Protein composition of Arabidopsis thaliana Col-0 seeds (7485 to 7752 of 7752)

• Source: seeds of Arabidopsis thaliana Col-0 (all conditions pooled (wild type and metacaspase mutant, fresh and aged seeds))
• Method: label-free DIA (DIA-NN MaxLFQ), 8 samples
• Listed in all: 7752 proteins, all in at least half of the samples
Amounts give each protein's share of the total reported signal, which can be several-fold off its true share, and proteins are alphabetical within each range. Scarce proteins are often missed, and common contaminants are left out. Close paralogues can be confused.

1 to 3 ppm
gene_name	accession	description
ABC1K8	Q93Y08	Protein ACTIVITY OF BC1 COMPLEX KINASE 8, chloroplastic
ACR5	Q9ZPQ8	ACT domain-containing protein ACR5
AHA5	Q9SJB3	ATPase 5, plasma membrane-type
APEM9	Q8W4B2	Protein APEM9
APR2	P92981	5'-adenylylsulfate reductase 2, chloroplastic
APY7	F4JSH1	Probable apyrase 7
ARF8	Q9FGV1	Auxin response factor 8
ARI7	Q84RR0	Probable E3 ubiquitin-protein ligase ARI7
At1g02270	O81916	Uncharacterized calcium-binding protein At1g02270
At1g02813	F4HXM8	Uncharacterized protein
At1g06720	A0A1P8AVE9	P-loop containing nucleoside triphosphate hydrolases superfamily protein
At1g07210	Q9LML3	Small ribosomal subunit protein bS18c
At1g11200	F4I7E7	Organic solute transporter ostalpha protein (DUF300)
At1g11770	Q9SA99	Berberine bridge enzyme-like 2
At1g20370	Q9LN29	F14O10.3 protein
At1g33170	Q9C884	Probable methyltransferase PMT18
At1g53345	F4HRG2	DHHA1 domain protein
At1g56660	Q9FXB5	F25P12.91 protein
At1g62880	Q8GWT5	Protein cornichon homolog 3
At1g65032	F4I8C2	COMPLEX 1 LYR-like protein
At1g72230	Q9C7T2	At1g72230/T9N14_17
At1g73200	Q9CAT4	Testis-expressed sequence 2-like protein (DUF2404)
At1g74780	Q9SSG2	F25A4.25 protein
At1g77800	A0A1P8APU9	PHD finger family protein
At1g78150	F4IA48	N-lysine methyltransferase
At1g78200	Q8L7I4	Probable protein phosphatase 2C 17
At2g28600	Q9SIB5	P-loop containing nucleoside triphosphate hydrolases superfamily protein
At2g30700	A0A1P8B227	GPI-anchored protein
At2g35900	A0A1P8AXE6	Mal d 1-associated protein
At2g43110	Q8GWB4	At2g43110
At2g44430	O64877	At2g44430
At3g14880	Q4PSP3	DNA-binding protein-related
At3g18215	Q9LV18	Uncharacterized protein At3g18215
At3g19650	Q9LJN1	At3g19650
At3g21215	Q9ASW4	AT3G21215 protein
At3g24570	F4J7Q0	Peroxisomal membrane 22 kDa (Mpv17/PMP22) family protein
At3g28840	Q058M7	At3g28840
At3g29270	Q84JZ7	At3g29270
At3g58520	Q940L8	AT3g58520/F14P22_110
At3g60360	Q9M223	Probable U3 small nucleolar RNA-associated protein 11
At4g02290	O81416	Endoglucanase 17
At4g24200	Q8VZM2	Transcription elongation factor (TFIIS) family protein
At4g27340	Q6NQ64	tRNA (guanine(37)-N(1))-methyltransferase 2
At4g29700	Q9SU81	Alkaline-phosphatase-like family protein
At4g32670	F4JV39	RING/FYVE/PHD zinc finger superfamily protein
At5g10900	Q9LEV0	Serine/threonine-protein phosphatase 7 inactive homolog
At5g11640	Q9LYG6	At5g11640
At5g15810	Q9LFU5	tRNA (guanine(26)-N(2))-dimethyltransferase 1
At5g18760	A0A1R7T3G9	RING/U-box superfamily protein
At5g18940	Q8L9L9	At5g18940
At5g22040	Q9C584	At5g22040
At5g49430	F4K639	WD40/YVTN repeat and Bromo-WDR9-I-like domain-containing protein
At5g51510	Q9FHN3	Jagunal-like protein
At5g56730	Q9FJT9	Zinc protease PQQL-like
ATG18B	Q8H1Q8	Autophagy-related protein 18b
ATG1B	F4JBP3	Serine/threonine-protein kinase ATG1b
ATG4B	Q9M1Y0	Cysteine protease ATG4b
ATRX	F4HW51	Protein CHROMATIN REMODELING 20
BHP	Q93Z30	Serine/threonine-protein kinase 12
BIG4	F4JN05	Brefeldin A-inhibited guanine nucleotide-exchange protein 4
BSD2	Q9SN73	Protein BUNDLE SHEATH DEFECTIVE 2, chloroplastic
BSK6	Q9M324	Serine/threonine-protein kinase BSK6
CG1	Q9FWS3	Zinc finger CCCH domain-containing protein 16
CPK30	Q9SSF8	Calcium-dependent protein kinase 30
CPK7	Q38873	Calcium-dependent protein kinase 7
CPN10-1	Q9M1C2	10 kDa chaperonin 1, chloroplastic
CRK10	Q8GYA4	Cysteine-rich receptor-like protein kinase 10
CRYD	Q84KJ5	Cryptochrome DASH, chloroplastic/mitochondrial
CSN5B	Q9FVU9	COP9 signalosome complex subunit 5b
CWINV2	Q1PEF8	Beta-fructofuranosidase, insoluble isoenzyme CWINV2
CYP71A18	Q9SAB6	Cytochrome P450 71A18
CYP71A25	Q9STK8	Cytochrome P450 71A25
DL3665C	F4JJF6	Glycosyltransferase
DRMH1	P93017	Dormancy-associated protein homolog 1
DUT	Q9STG6	Deoxyuridine 5'-triphosphate nucleotidohydrolase
ECI3	O23300	Enoyl-CoA delta isomerase 3
EEN	Q8RWS0	Protein EIN6 ENHANCER
EIL5	Q9FJQ5	ETHYLENE INSENSITIVE 3-like 5 protein
EMB2738	B5X565	GTPase Der
FBL4	Q9C5D2	F-box/LRR-repeat protein 4
FLU	Q940U6	Protein FLUORESCENT IN BLUE LIGHT, chloroplastic
FRS11	Q9SY66	Protein FAR1-RELATED SEQUENCE 11
GBF2	P42775	G-box-binding factor 2
GBPL1	F4I2I5	Guanylate-binding family protein
GGB	O80642	Geranylgeranyl transferase type-1 subunit beta
GLCAT14A	Q9FLD7	Beta-glucuronosyltransferase GlcAT14A
GLCNAC1PUT2	O64765	UDP-N-acetylglucosamine diphosphorylase 2
GSTU1	Q9ZW30	Glutathione S-transferase U1
GYRBC	Q9SS38	DNA gyrase subunit B, chloroplastic
HAC1	Q9C5X9	Histone acetyltransferase HAC1
HDA9	Q8H0W2	Histone deacetylase 9
HMG1	P14891	3-hydroxy-3-methylglutaryl-coenzyme A reductase 1
INT4	O23492	Inositol transporter 4
ISTL4	F4JNM2	Regulator of Vps4 activity in the MVB pathway protein
JJJ1	Q9C911	DNAJ protein JJJ1 homolog
KCS9	Q9SIX1	3-ketoacyl-CoA synthase 9
KTN80.2	F4HTH8	Katanin p80 WD40 repeat-containing subunit B1 homolog KTN80.2
LHCB4.3	Q9S7W1	Chlorophyll a-b binding protein CP29.3, chloroplastic
MED11	Q6ID77	Mediator of RNA polymerase II transcription subunit 11
MIT2	Q8L6Z2	At1g07030
MOT2	Q0WP36	Molybdate transporter 2
MQJ2.13	Q8RWW8	Rab3 GTPase-activating protein catalytic subunit
MRS2-5	Q9ZPR4	Magnesium transporter MRS2-5
MSL3	Q8L7W1	Mechanosensitive ion channel protein 3, chloroplastic
MUA22.14	Q0WRF4	Nucleic acid binding / zinc ion binding protein
MUG13.11	Q9FF71	NEP-interacting protein, putative (DUF239)
MZN1.18	Q8VXX3	HSP20-like chaperones superfamily protein
NFYC2	Q8LCG7	Nuclear transcription factor Y subunit C-2
NOI4	O22633	Protein NOI4
NRPD4	Q6DBA5	DNA-directed RNA polymerases IV and V subunit 4
OXR1	Q8GUN9	Oxidation resistance protein 1
PAT09	Q8VYS8	Probable protein S-acyltransferase 9
PIAL2	F4JYG0	E4 SUMO-protein ligase PIAL2
PIP1-1	P61837	Aquaporin PIP1-1
PIX13	Q9SII6	Probable serine/threonine-protein kinase PIX13
POB1	Q9FPW6	BTB/POZ domain-containing protein POB1
PPD2	Q8VY52	PsbP domain-containing protein 2, chloroplastic
PUMPKIN	Q9LSA9	Uridylate kinase PUMPKIN, chloroplastic
PYM	Q9LPZ4	Partner of Y14 and mago
RBOHD	Q9FIJ0	Respiratory burst oxidase homolog protein D
REM16	Q8RYD1	B3 domain-containing protein REM16
RH17	Q7XJN0	DEAD-box ATP-dependent RNA helicase 17
RH41	Q3EBD3	DEAD-box ATP-dependent RNA helicase 41
RHC1A	O22197	Probable E3 ubiquitin-protein ligase RHC1A
SAMTL	Q8VZP7	Mitochondrial substrate carrier family protein
SCL11	Q9LTI5	Scarecrow-like protein 11
SEI3	Q8L615	Seipin-3
SMU2	O48713	Suppressor of mec-8 and unc-52 protein homolog 2
STL2	Q9SCN0	Probable glycosyltransferase STELLO2
STR4A	Q56XR7	Rhodanese-like domain-containing protein 4A, chloroplastic
TON1B	Q9FQ24	Protein TONNEAU 1b
TRX9	Q9C9Y6	Thioredoxin H9
TRZ1	Q8LGU7	tRNase Z TRZ1
UBP23	Q9FPS4	Ubiquitin carboxyl-terminal hydrolase 23
UVH3	Q9ATY5	DNA repair protein UVH3
VHA-G2	O82629	V-type proton ATPase subunit G2
WLIM2B	Q9M047	LIM domain-containing protein WLIM2b
XGD1	Q94AA9	Xylogalacturonan beta-1,3-xylosyltransferase
XI-B	F4I460	Myosin-8
XTH3	Q9LJR7	Xyloglucan endotransglucosylase/hydrolase protein 3
YLMG2	Q9C595	YlmG homolog protein 2, chloroplastic

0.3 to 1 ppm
gene_name	accession	description
2-OXOGLUTARATE	Q9LJ65	2-oxoglutarate (2OG) and Fe(II)-dependent oxygenase superfamily protein
ABCG32	O81016	ABC transporter G family member 32
ACA4	O22218	Calcium-transporting ATPase 4, plasma membrane-type
AFC3	P51568	Serine/threonine-protein kinase AFC3
AHASS2	Q9FFF4	Acetolactate synthase small subunit 2, chloroplastic
AHP5	Q8L9T7	Histidine-containing phosphotransfer protein 5
APD1	Q0WS06	E3 ubiquitin-protein ligase APD1
ARI2	Q84RR2	Probable E3 ubiquitin-protein ligase ARI2
At1g01540	Q3EDL4	Probable serine/threonine-protein kinase At1g01540
At1g01920	A0A1P8ATS4	SET domain-containing protein
At1g06380	Q9LMI1	Ribosomal protein L1p/L10e family
At1g59960	Q9SXC0	NAD(P)-linked oxidoreductase superfamily protein
At1g73930	Q9C9B4	AT1G73930 protein
At1g77520	Q9CAQ4	O-methyltransferase family protein
At2g02170	Q9ZUM1	At2g02170/F5O4.6
At2g22530	F4IJJ8	Alkaline-phosphatase-like family protein
At2g22795	A0A1P8B209	Uncharacterized protein
At2g46060	A0A1P8AYH4	Transmembrane protein-like protein
At3g04930	Q9CAV7	Probable transcription factor At3g04930
At3g05050	Q9MAB4	AT3g05050/T12H1_1
At3g07255	A0A1I9LNF2	Ninja-family protein
At3g11290	Q0WRG4	Myb/SANT-like DNA-binding domain protein
At3g24510	Q9LV55	Defensin-like protein 259
At3g49601	B3H6J5	Pre-mRNA-splicing factor
At3g57120	Q8VYG5	Protein kinase superfamily protein
At4g02880	F4JHW4	ELKS/Rab6-interacting/CAST family protein
At4g09580	Q8L586	Uncharacterized membrane protein At4g09580
At4g21620	F4JJL6	Glycine-rich protein
At4g27230	O81826	Probable histone H2A.3
At4g30900	F4JR41	DNAse I-like superfamily protein
At4g31210	A0A1P8B5I9	DNA topoisomerase
At4g31360	Q8W465	Selenium binding protein
At5g05220	Q940U2	AT5g05220/K18I23_2
At5g08320	Q9FTA3	At5g08320
At5g17500	Q9LF52	Glycosyl hydrolase superfamily protein
At5g39900	Q9FLE4	Translation factor GUF1 homolog, mitochondrial
At5g44450	Q5PP70	Alpha N-terminal protein methyltransferase 1
At5g48840	Q9FKB3	Pantoate--beta-alanine ligase
BGAL16	Q8GX69	Beta-galactosidase 16
BGLU10	Q93ZI4	Beta-glucosidase 10
BRF2	A0A1I9LNM0	Cyclin/Brf1-like TBP-binding protein
BRIX1-1	Q9LE16	Ribosome biogenesis protein BRX1 homolog 1
BUP	F4JWA5	UDP-Glycosyltransferase superfamily protein
BXL5	Q9LJN4	Probable beta-D-xylosidase 5
CDC48C	Q9SS94	Cell division control protein 48 homolog C
CHLD	Q9SJE1	Magnesium-chelatase subunit ChlD, chloroplastic
CIP111	Q9LET7	Calmodulin-interacting protein 111
CPK6	Q38872	Calcium-dependent protein kinase 6
CRY1	Q43125	Cryptochrome-1
CSTF50	Q8L4J2	Cleavage stimulation factor subunit 50
CSU2	F4HVZ5	Protein COP1 SUPPRESSOR 2
CUL3B	Q9C9L0	Cullin-3B
CXE1	Q9LMA7	Probable carboxylesterase 1
CYP81F1	O65790	Cytochrome P450 81F1
DJ1C	Q8VY09	Protein DJ-1 homolog C
EFD	A0A1I9LLF7	S-adenosyl-L-methionine-dependent methyltransferases superfamily protein
EMB2786	Q93XW8	COMPLEX 1 LYR-like protein
FHY1	Q84VZ1	Flavin mononucleotide hydrolase 1, chloroplatic
FIO1	F4IGH3	U6 small nuclear RNA (adenine-(43)-N(6))-methyltransferase
FUT3	Q9CA71	Fucosyltransferase 3
GASA4	P46690	Gibberellin-regulated protein 4
GH3.9	O82243	Putative indole-3-acetic acid-amido synthetase GH3.9
GIP1	Q8VZS6	GBF-interacting protein 1
GLO4	Q9LJH5	Peroxisomal (S)-2-hydroxyacid oxidase GLO4
GTL1	Q9C882	Trihelix transcription factor GTL1
HULK3	F4IZM8	Protein HUA2-LIKE 3
INT2	Q9C757	Probable inositol transporter 2
INVD	F4I2X9	Probable alkaline/neutral invertase D
IPT1	Q94ID3	Adenylate isopentenyltransferase 1, chloroplastic
KCS4	Q9LN49	3-ketoacyl-CoA synthase 4
KCS8	Q4V3C9	3-ketoacyl-CoA synthase 8
MBD2.2	Q9FMN6	HXXXD-type acyl-transferase family protein
MED33B	F4IN69	Mediator of RNA polymerase II transcription subunit 33B
MHF15.13	F4K3T5	ARM repeat superfamily protein
MOK9.21	A0A1P8BB75	DENN (AEX-3) domain-containing protein
MUB3.19	Q9FLF3	Ribosomal protein L18e/L15 superfamily protein
MURE	F4I3P9	UDP-N-acetylmuramoyl-L-alanyl-D-glutamate--2,6-diaminopimelate ligase MurE homolog, chloroplastic
NAC017	Q9XIC5	NAC domain-containing protein 17
NRAMP6	Q9S9N8	Metal transporter Nramp6
OHP1	O81208	Light-harvesting complex-like protein OHP1, chloroplastic
PAE8	Q6DBP4	Pectin acetylesterase 8
PARP2	Q11207	Poly [ADP-ribose] polymerase 2
PAT10	Q7XA86	Protein S-acyltransferase 10
PBS1	Q9FE20	Serine/threonine-protein kinase PBS1
PCRK2	Q9LZF8	Serine/threonine-protein kinase PCRK2
PDLP6	Q9ZU94	Plasmodesmata-located protein 6
PIGM	Q500W7	GPI mannosyltransferase 1
POT4	Q9LD18	Potassium transporter 4
PP2C63	O81760	Probable protein phosphatase 2C 63
PPK3	Q9SQR8	non-specific serine/threonine protein kinase
RAT5	Q9LD28	Histone H2A.6
RH36	Q9SA27	DEAD-box ATP-dependent RNA helicase 36
RH39	Q56X76	DEAD-box ATP-dependent RNA helicase 39
RID1	F4IE66	Pre-mRNA-splicing factor ATP-dependent RNA helicase DEAH10
ROS3	Q9FGT1	Protein REPRESSOR OF SILENCING 3
RPP8L4	Q9FJK8	Probable disease resistance RPP8-like protein 4
S-ACP-DES2	Q9M881	Stearoyl-[acyl-carrier-protein] 9-desaturase 2, chloroplastic
SAG12	Q9FJ47	Senescence-specific cysteine protease SAG12
SCYL2A	F4I313	SCY1-like protein 2 A
SF1	Q9LU44	Splicing factor-like protein 1
SHBY	A0A1P8BED7	Vacuolar protein sorting-associated protein, putative (DUF1162)
SK1	Q9SJ05	Shikimate kinase 1, chloroplastic
SLK1	Q0WVM7	Probable transcriptional regulator SLK1
SNAP33	Q9S7P9	SNAP25 homologous protein SNAP33
SNL4	O04539	Paired amphipathic helix protein Sin3-like 4
SPD1	F4J3R7	Protein SEEDLING PLASTID DEVELOPMENT 1
SQE1	Q9SM02	Squalene epoxidase 1
SULTR3;1	Q9SV13	Sulfate transporter 3.1
SWIB3	Q9SYZ4	SWIB/MDM2 domain superfamily protein
TAF1	Q8LRK9	Transcription initiation factor TFIID subunit 1
TBL12	Q9FGE9	Protein trichome birefringence-like 12
TCP8	Q9C518	Transcription factor TCP8
TFB2	Q680U9	General transcription and DNA repair factor IIH subunit TFB2
THA8L	Q9STF9	Protein THYLAKOID ASSEMBLY 8-like, chloroplastic
TPS22	Q9LQ27	Terpenoid synthase 22
UGT85A4	Q9M9E7	UDP-glycosyltransferase 85A4
UNE2	Q9C9R9	At1g78130
UPL7	Q9SCQ2	E3 ubiquitin-protein ligase UPL7
VHA-E2	Q9C9Z8	V-type proton ATPase subunit E2
XRCC1	Q24JK4	DNA-repair protein XRCC1
XRN2	Q9FQ02	5'-3' exoribonuclease 2
XYN2	O80596	Endo-1,4-beta-xylanase 2
ZAR1	Q9ZU46	Receptor protein kinase-like protein ZAR1

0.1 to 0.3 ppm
gene_name	accession	protein
BIA	Q94K36	Uncharacterized protein AT3g24100
CSLC5	Q9SB75	Probable xyloglucan glycosyltransferase 5
SCC4	Q9FGN7	Sister chromatid cohesion protein SCC4
UGP2	A0A1P8BC93	UTP--glucose-1-phosphate uridylyltransferase